OPG022 (Interleukin-18-binding protein) in Vaccinia virus

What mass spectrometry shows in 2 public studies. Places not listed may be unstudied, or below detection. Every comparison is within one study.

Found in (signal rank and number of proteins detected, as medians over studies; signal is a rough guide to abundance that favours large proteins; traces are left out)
• HFFF-TERT fibroblasts (Homo sapiens with Vaccinia virus) | no. 2700 of 7200 (1 study)

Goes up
• vaccinia virus 4 h vs 18 h mock, in human HFFF-TERT fibroblasts: 8.9x (n=3)
• vaccinia virus 6 h vs 18 h mock, in human HFFF-TERT fibroblasts: 9.1x (n=3)
• vaccinia virus 8 h vs 18 h mock, in human HFFF-TERT fibroblasts: 11x (n=3)
• vaccinia virus 12 h vs 18 h mock, in human HFFF-TERT fibroblasts: 22x (n=3); this study has 2 more such comparisons
• vvDD-IL15 vaccinia virus infection vs mock, in human PANC-1 pancreatic carcinoma cells: 6.7x (n=4)
• vvDD-IL2 vaccinia virus infection vs mock, in human PANC-1 pancreatic carcinoma cells: 4.2x (n=4)